## PLPP7, phospholipid phosphatase 7 (inactive) in Sus scrofa [ENSSSCP00000006121.4]

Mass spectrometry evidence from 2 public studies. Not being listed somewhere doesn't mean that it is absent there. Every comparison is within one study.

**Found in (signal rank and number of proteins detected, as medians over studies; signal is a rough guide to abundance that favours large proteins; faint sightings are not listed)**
• skeletal muscle — #1100 of 3000 (1 study)
• longissimus dorsi muscle — #3100 of 5100 (1 study)

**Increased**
• 6 months vs 0 months old, large-body Lijiang pigs, in longissimus dorsi muscle of large-body Lijiang pigs: 4.6× (n=3)
• 6 months vs 0 months old, small-body Lijiang pigs, in longissimus dorsi muscle of small-body Lijiang pigs: 2.8× (n=3)